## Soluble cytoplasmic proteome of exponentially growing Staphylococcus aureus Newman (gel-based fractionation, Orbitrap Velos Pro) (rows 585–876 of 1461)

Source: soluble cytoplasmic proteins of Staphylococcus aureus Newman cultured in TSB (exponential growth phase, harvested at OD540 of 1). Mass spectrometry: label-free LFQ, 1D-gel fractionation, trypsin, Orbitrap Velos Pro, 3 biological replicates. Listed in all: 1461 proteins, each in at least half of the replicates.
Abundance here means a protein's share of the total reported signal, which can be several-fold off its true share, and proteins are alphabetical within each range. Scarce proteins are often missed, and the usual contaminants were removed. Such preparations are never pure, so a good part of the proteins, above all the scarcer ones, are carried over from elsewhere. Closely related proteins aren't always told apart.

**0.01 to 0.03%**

| Gene or accession | Protein name |
| --- | --- |
| gi|151220219 | histidine ammonia-lyase |
| gi|151220235 | rRNA large subunit methyltransferase |
| gi|151220236 | hypothetical protein NWMN_0024 |
| gi|151220259 | hypothetical protein NWMN_0047 |
| gi|151220289 | superoxide dismutase |
| gi|151220291 | hypothetical protein NWMN_0079 |
| gi|151220307 | capsular polysaccharide synthesis enzyme CapA |
| gi|151220387 | flavohemoprotein |
| gi|151220403 | hypothetical protein NWMN_0191 |
| gi|151220405 | cell wall biosynthesis protein ScdA |
| gi|151220407 | two-component response regulator |
| gi|151220431 | hypothetical protein NWMN_0219 |
| gi|151220432 | hypothetical protein NWMN_0220 |
| gi|151220478 | hypothetical protein NWMN_0266 |
| gi|151220544 | NADH-dependent FMN reductase |
| gi|151220555 | ABC transporter ATP-binding protein |
| gi|151220599 | hypothetical protein NWMN_0387 |
| gi|151220611 | type I restriction modification system, site specificity determination subunit |
| gi|151220640 | ABC transporter substrate-binding protein |
| gi|151220642 | hypothetical protein NWMN_0430 |
| gi|151220654 | DNA polymerase III gamma subunit |
| gi|151220666 | TatD related DNase |
| gi|151220672 | hypothetical protein NWMN_0460 |
| gi|151220677 | peptidyl-tRNA hydrolase |
| gi|151220680 | hypothetical protein NWMN_0468 |
| gi|151220685 | ATP-dependent metalloprotease FtsH |
| gi|151220700 | DNA repair protein RadA |
| gi|151220730 | hypothetical protein NWMN_0518 |
| gi|151220742 | hypothetical protein NWMN_0530 |
| gi|151220743 | hypothetical protein NWMN_0531 |
| gi|151220756 | uracil-DNA glycosylase |
| gi|151220765 | mevalonate kinase |
| gi|151220784 | aldo/keto reductase family protein |
| gi|151220787 | hypothetical protein NWMN_0575 |
| gi|151220789 | alcohol dehydrogenase |
| gi|151220797 | hypothetical protein NWMN_0585 |
| gi|151220838 | hypothetical protein NWMN_0626 |
| gi|151220850 | hypothetical protein NWMN_0638 |
| gi|151220861 | hypothetical protein NWMN_0649 |
| gi|151220879 | fructose operon transcriptional regulator |
| gi|151220893 | hypothetical protein NWMN_0681 |
| gi|151220899 | hypothetical protein NWMN_0687 |
| gi|151220901 | ATP-dependent DNA helicase |
| gi|151220903 | ABC transporter permease |
| gi|151220919 | UDP-N-acetylenolpyruvoylglucosamine reductase |
| gi|151220922 | hypothetical protein NWMN_0710 |
| gi|151220923 | hypothetical protein NWMN_0711 |
| gi|151220930 | hypothetical protein NWMN_0718 |
| gi|151220962 | SsrA-binding protein |
| gi|151220985 | nitroreductase family protein |
| gi|151220995 | CsbD-like superfamily protein |
| gi|151221000 | nitrogen fixation protein NifU-like protein |
| gi|151221010 | hypothetical protein NWMN_0798 |
| gi|151221013 | D-isomer specific 2-hydroxyacid dehydrogenase |
| gi|151221018 | D-alanine-activating DltD protein |
| gi|151221035 | hypothetical protein NWMN_0823 |
| gi|151221057 | ATP-dependent Clp protease, ATP-binding subunit ClpB |
| gi|151221124 | hypothetical protein NWMN_0912 |
| gi|151221131 | aminotransferase, class I |
| gi|151221141 | quinol oxidase polypeptide I QoxB |
| gi|151221142 | quinol oxidase polypeptide II QoxA |
| gi|151221166 | hypothetical protein NWMN_0954 |
| gi|151221196 | hypothetical protein NWMN_0984 |
| gi|151221203 | 50S ribosomal protein L32 |
| gi|151221278 | hypothetical protein NWMN_1066 |
| gi|151221281 | hypothetical protein NWMN_1069 |
| gi|151221284 | hypothetical protein NWMN_1072 |
| gi|151221301 | S-adenosyl-methyltransferase MraW |
| gi|151221310 | hypothetical protein NWMN_1098 |
| gi|151221313 | hypothetical protein NWMN_1101 |
| gi|151221320 | pseudouridylate synthase |
| gi|151221325 | carbamoyl phosphate synthase small subunit |
| gi|151221334 | primosomal protein N |
| gi|151221340 | ribosomal RNA large subunit methyltransferase N |
| gi|151221345 | hypothetical protein NWMN_1133 |
| gi|151221355 | ribonuclease III |
| gi|151221356 | chromosome segregation SMC protein |
| gi|151221358 | putative DNA-binding protein |
| gi|151221361 | 16S rRNA-processing protein RimM |
| gi|151221392 | tRNA pseudouridine synthase B |
| gi|151221393 | riboflavin biosynthesis protein ribF |
| gi|151221411 | 2-oxoglutarate ferredoxin oxidoreductase subunit beta |
| gi|151221427 | hypothetical protein NWMN_1215 |
| gi|151221453 | threonine synthase |
| gi|151221456 | hypothetical protein NWMN_1244 |
| gi|151221485 | methionine sulfoxide reductase A |
| gi|151221514 | hypothetical protein NWMN_1302 |
| gi|151221521 | hippurate hydrolase |
| gi|151221537 | dihydrolipoamide succinyltransferase |
| gi|151221542 | undecaprenyldiphospho-muramoylpentapeptide beta-N- acetylglucosaminyltransferase |
| gi|151221546 | methionine sulfoxide reductase B |
| gi|151221561 | alanine dehydrogenase |
| gi|151221573 | penicillin binding protein 2 |
| gi|151221582 | hypothetical protein NWMN_1370 |
| gi|151221587 | 3-phosphoshikimate 1-carboxyvinyltransferase |
| gi|151221590 | nucleoside diphosphate kinase |
| gi|151221593 | hypothetical protein NWMN_1381 |
| gi|151221595 | NAD(P)H-dependent glycerol-3-phosphate dehydrogenase |
| gi|151221600 | pyridine nucleotide-disulfide oxidoreductase |
| gi|151221604 | ferredoxin |
| gi|151221614 | hypothetical protein NWMN_1402 |
| gi|151221615 | hypothetical protein NWMN_1403 |
| gi|151221619 | ADP-ribose pyrophosphatase |
| gi|151221620 | aldo/keto reductase family protein |
| gi|151221628 | glyoxalase family protein |
| gi|151221634 | 2-oxoisovalerate dehydrogenase, E1 component, beta subunit |
| gi|151221635 | 2-oxoisovalerate dehydrogenase, E1 component, alpha subunit |
| gi|151221639 | geranyltranstransferase |
| gi|151221662 | hypothetical protein NWMN_1450 |
| gi|151221667 | penicillin-binding protein 3 |
| gi|151221669 | zinc-specific metalloregulatory protein |
| gi|151221678 | hypothetical protein NWMN_1466 |
| gi|151221679 | CBS domain-containing protein |
| gi|151221685 | hypothetical protein NWMN_1473 |
| gi|151221686 | phosphate starvation-induced protein, PhoH-like protein |
| gi|151221692 | 16S ribosomal RNA methyltransferase RsmE |
| gi|151221710 | shikimate 5-dehydrogenase |
| gi|151221727 | O-methyltransferase family protein |
| gi|151221729 | Holliday junction resolvase-like protein |
| gi|151221736 | aminotransferase, class V |
| gi|151221749 | adenine phosphoribosyltransferase |
| gi|151221751 | bifunctional preprotein translocase subunit SecD/SecF |
| gi|151221757 | hypothetical protein NWMN_1545 |
| gi|151221763 | rod shape-determining protein MreC |
| gi|151221774 | delta-aminolevulinic acid dehydratase |
| gi|151221775 | uroporphyrinogen III synthase |
| gi|151221776 | porphobilinogen deaminase |
| gi|151221779 | ribosome biogenesis GTP-binding protein YsxC |
| gi|151221791 | transcriptional regulator NrdR |
| gi|151221792 | glyceraldehyde 3-phosphate dehydrogenase 2 |
| gi|151221806 | acetyl-CoA carboxylase carboxyltransferase subunit alpha |
| gi|151221818 | hypothetical protein NWMN_1606 |
| gi|151221843 | hypothetical protein NWMN_1631 |
| gi|151221846 | FtsK/SpoIIIE (DNA translocase stage III) family protein |
| gi|151221863 | leucyl-tRNA synthetase |
| gi|151221867 | accessory regulator Rot |
| gi|151221893 | phosphoenolpyruvate carboxykinase |
| gi|151221898 | o-succinylbenzoic acid-coa ligase |
| gi|151221911 | type I restriction modification system, site specificity determination subunit |
| gi|151221935 | protoporphyrinogen oxidase |
| gi|151221937 | uroporphyrinogen decarboxylase |
| gi|151221945 | peptidyl-prolyl cis/trans-isomerase |
| gi|151221946 | 3-5 exoribonuclease YhaM |
| gi|151221954 | RNA pseudouridylate synthase |
| gi|151221976 | hypothetical protein NWMN_1764 |
| gi|151221977 | recombination regulator RecX |
| gi|151222020 | hypothetical protein NWMN_1808 |
| gi|151222032 | hypothetical protein NWMN_1820 |
| gi|151222048 | putative lipid kinase |
| gi|151222055 | ATP-dependent DNA helicase |
| gi|151222057 | hypothetical protein NWMN_1845 |
| gi|151222134 | phage exonuclease |
| gi|151222140 | leukocidin/hemolysin toxin subunit S |
| gi|151222170 | hypothetical protein NWMN_1958 |
| gi|151222182 | RNA polymerase sigma factor SigB |
| gi|151222186 | PemK family DNA-binding protein |
| gi|151222206 | membrane protein oxaA precursor |
| gi|151222209 | phosphomethylpyrimidine kinase |
| gi|151222210 | transcriptional regulator TenA family protein |
| gi|151222214 | hypothetical protein NWMN_2002 |
| gi|151222218 | F0F1 ATP synthase subunit epsilon |
| gi|151222250 | S-ribosylhomocysteinase |
| gi|151222265 | SAP domain-containing protein |
| gi|151222275 | hypothetical protein NWMN_2063 |
| gi|151222292 | hypothetical protein NWMN_2080 |
| gi|151222303 | hypothetical protein NWMN_2091 |
| gi|151222320 | HAD family hydrolase |
| gi|151222333 | tRNA pseudouridine synthase A |
| gi|151222368 | DNA topoisomerase III |
| gi|151222374 | acriflavin resistance protein |
| gi|151222376 | hypothetical protein NWMN_2164 |
| gi|151222383 | molybdopterin synthase large subunit |
| gi|151222391 | molybdenum ABC transporter periplasmic molybdate-binding protein |
| gi|151222398 | acyl-CoA dehydrogenase-related protein |
| gi|151222405 | urease accessory protein UreG |
| gi|151222418 | hypothetical protein NWMN_2206 |
| gi|151222424 | inositol monophosphatase family protein |
| gi|151222433 | haloacid dehalogenase-like hydrolase |
| gi|151222435 | hypothetical protein NWMN_2223 |
| gi|151222437 | phosphosugar-binding transcriptional regulator |
| gi|151222459 | isopentenyl pyrophosphate isomerase |
| gi|151222463 | esterase-like protein |
| gi|151222466 | hypothetical protein NWMN_2254 |
| gi|151222479 | malate:quinone oxidoreductase |
| gi|151222495 | hypothetical protein NWMN_2283 |
| gi|151222497 | hypothetical protein NWMN_2285 |
| gi|151222517 | hypothetical protein NWMN_2305 |
| gi|151222524 | amino acid ABC transporter permease |
| gi|151222553 | NAD dependent epimerase/dehydratase family protein |
| gi|151222566 | glutamyl-aminopeptidase |
| gi|151222588 | hypothetical protein NWMN_2376 |
| gi|151222599 | hydrolase |
| gi|151222600 | phosphoglucomutase/phosphomannomutase family protein |
| gi|151222607 | UTP-glucose-1-phosphate uridyltransferase |
| gi|151222630 | MarR family regulatory protein |
| gi|151222648 | hypothetical protein NWMN_2436 |
| gi|151222657 | hydroxymethylglutaryl-CoA reductase, degradative |
| gi|151222659 | methylated-DNA-protein-cysteine methyltransferase |
| gi|151222690 | oxidoreductase |
| gi|151222691 | amidohydrolase family protein |
| gi|151222699 | hypothetical protein NWMN_2487 |
| gi|151222706 | aspartate alpha-decarboxylase |
| gi|151222707 | pantoate--beta-alanine ligase |
| gi|151222710 | alpha-acetolactate decarboxylase |
| gi|151222721 | choline dehydrogenase |
| gi|151222723 | hypothetical protein NWMN_2511 |
| gi|151222740 | tributyrin esterase |
| gi|151222822 | 16S rRNA methyltransferase GidB |

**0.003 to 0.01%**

| Id | Protein |
| --- | --- |
| gi|151220261 | hypothetical protein NWMN_0049 |
| gi|151220331 | hypothetical protein NWMN_0119 |
| gi|151220399 | hypothetical protein NWMN_0187 |
| gi|151220479 | hypothetical protein NWMN_0267 |
| gi|151220533 | oxidoreductase family protein |
| gi|151220566 | hypothetical protein NWMN_0354 |
| gi|151220585 | nitroreductase family protein |
| gi|151220653 | acetyltransferase, GNAT family protein |
| gi|151220678 | transcription-repair coupling factor |
| gi|151220703 | serine acetyltransferase |
| gi|151220723 | hypothetical protein NWMN_0511 |
| gi|151220726 | ribulokinase |
| gi|151220727 | polysaccharide biosynthesis protein CapD |
| gi|151220744 | glucosamine-6-phosphate isomerase |
| gi|151220766 | mevalonate diphosphate decarboxylase |
| gi|151220786 | acetyltransferase, GNAT family protein |
| gi|151220796 | hydrolase |
| gi|151220804 | site-specific recombinase |
| gi|151220816 | iron dependent repressor |
| gi|151220849 | hypothetical protein NWMN_0637 |
| gi|151220859 | hypothetical protein NWMN_0647 |
| gi|151220958 | hypothetical protein NWMN_0746 |
| gi|151220959 | preprotein translocase subunit SecG |
| gi|151220961 | ribonuclease R |
| gi|151220982 | hypothetical protein NWMN_0770 |
| gi|151220988 | glycine cleavage system protein H |
| gi|151220991 | hypothetical protein NWMN_0779 |
| gi|151221049 | exonuclease RexB |
| gi|151221062 | hypothetical protein NWMN_0850 |
| gi|151221106 | 5 nucleotidase family protein |
| gi|151221137 | hypothetical protein NWMN_0925 |
| gi|151221170 | hypothetical protein NWMN_0958 |
| gi|151221181 | hypothetical protein NWMN_0969 |
| gi|151221207 | phage anti-repressor protein |
| gi|151221300 | cell division protein MraZ |
| gi|151221330 | hypothetical protein NWMN_1118 |
| gi|151221342 | serine/threonine-protein kinase |
| gi|151221416 | DNA mismatch repair protein MutS |
| gi|151221425 | glutathione peroxidase |
| gi|151221446 | two-component response regulator |
| gi|151221477 | hypothetical protein NWMN_1265 |
| gi|151221538 | 2-oxoglutarate dehydrogenase E1 component |
| gi|151221544 | carboxyl-terminal protease |
| gi|151221552 | hypothetical protein NWMN_1340 |
| gi|151221581 | glycosyl transferase, group 1 family protein |
| gi|151221610 | hypothetical protein NWMN_1398 |
| gi|151221642 | hypothetical protein NWMN_1430 |
| gi|151221647 | hypothetical protein NWMN_1435 |
| gi|151221650 | hypothetical protein NWMN_1438 |
| gi|151221674 | hypothetical protein NWMN_1462 |
| gi|151221677 | DNA primase |
| gi|151221682 | GTP-binding protein Era |
| gi|151221703 | competence protein ComEB required for DNA binding and uptake |
| gi|151221725 | peptidase U32 family protein |
| gi|151221726 | peptidase U32 family protein |
| gi|151221748 | GTP pyrophosphokinase |
| gi|151221811 | CBS domain-containing protein |
| gi|151221872 | riboflavin biosynthesis protein |
| gi|151221875 | hypothetical protein NWMN_1663 |
| gi|151221934 | hypothetical protein NWMN_1722 |
| gi|151221952 | DNA-binding response regulator |
| gi|151221959 | SpoU rRNA methylase family protein |
| gi|151221965 | transcriptional regulator Fur family protein |
| gi|151222001 | phage head protein |
| gi|151222031 | low molecular weight phosphotyrosine protein phosphatase |
| gi|151222033 | ribonuclease BN |
| gi|151222145 | acetyltransferase, GNAT family protein |
| gi|151222166 | ABC transporter ATP-binding protein |
| gi|151222231 | low molecular weight protein-tyrosine-phosphatase |
| gi|151222271 | mannitol-specific IIA component |
| gi|151222290 | ferrichrome ABC transporter lipoprotein |
| gi|151222312 | lactose phosphotransferase system repressor |
| gi|151222379 | hypothetical protein NWMN_2167 |
| gi|151222386 | molybdenum cofactor biosynthesis protein MoaC |
| gi|151222518 | Zn-binding lipoprotein adcA-like protein |
| gi|151222544 | hypothetical protein NWMN_2332 |
| gi|151222547 | hypothetical protein NWMN_2335 |
| gi|151222564 | hypothetical protein NWMN_2352 |
| gi|151222618 | hypothetical protein NWMN_2406 |
| gi|151222631 | acetyltransferase, GNAT family protein |
| gi|151222696 | hypothetical protein NWMN_2484 |
| gi|151222709 | 2-dehydropantoate 2-reductase |
| gi|151222724 | metallo-beta-lactamase superfamily protein |
| gi|151222736 | DNA-binding response regulator |